6-Mercaptopurine versus no drug in spent medium of wild-type Veillonella parvula SKV38, negative-mode HILIC

6-Mercaptopurine is a thiopurine drug used in inflammatory bowel disease. It is a purine analogue that enters purine salvage pathways. Wild-type Veillonella parvula, a gut anaerobe linked to IBD, was grown in a complex yeast extract and casitone medium with nitrate, with 20 µM 6-mercaptopurine or without drug. Spent medium was profiled by negative-mode HILIC LC-MS.

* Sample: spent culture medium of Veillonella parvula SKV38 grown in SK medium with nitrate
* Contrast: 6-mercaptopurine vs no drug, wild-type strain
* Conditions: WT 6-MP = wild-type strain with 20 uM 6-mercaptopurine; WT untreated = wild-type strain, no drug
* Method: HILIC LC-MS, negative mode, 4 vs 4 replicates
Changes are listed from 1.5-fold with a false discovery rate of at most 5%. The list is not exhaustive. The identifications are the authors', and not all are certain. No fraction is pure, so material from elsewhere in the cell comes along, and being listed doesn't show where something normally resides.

Of 84 compounds tested, 2 were higher and none lower in “WT 6-MP” than in “WT untreated”.

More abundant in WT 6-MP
6-Mercaptopurine: 180-fold, 4/4 agree.

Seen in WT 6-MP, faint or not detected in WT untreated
Guanine: 4/4 replicates.

Besides the added drug, guanine was detected only in drug-treated medium, a change also seen with azathioprine, which releases 6-mercaptopurine. This points to an effect of the thiopurine on purine handling, but the source of the guanine is not established.